PP_0413, Polyamine ABC transporter, permease protein, Pseudomonas putida

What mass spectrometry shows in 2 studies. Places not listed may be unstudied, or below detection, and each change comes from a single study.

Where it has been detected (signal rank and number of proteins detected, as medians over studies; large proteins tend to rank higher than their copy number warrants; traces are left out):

* cultured cells  no. 2200 of 3700 (1 study)

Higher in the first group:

* Pseudomonas putida KT2440 wild-type cells carrying plasmid pTE518 | 1 g/L isoprenol vs glucose | quantified only in 1 g/L isoprenol (n=2)
* Pseudomonas putida KT2440 wild-type cells carrying plasmid pTE518 | 2 g/L isoprenol vs glucose | quantified only in 2 g/L isoprenol (n=2)

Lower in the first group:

* Pseudomonas putida KT2440 cells | 50 uM PQQ vs DMSO, start-phase culture | 1.9-fold (n=4)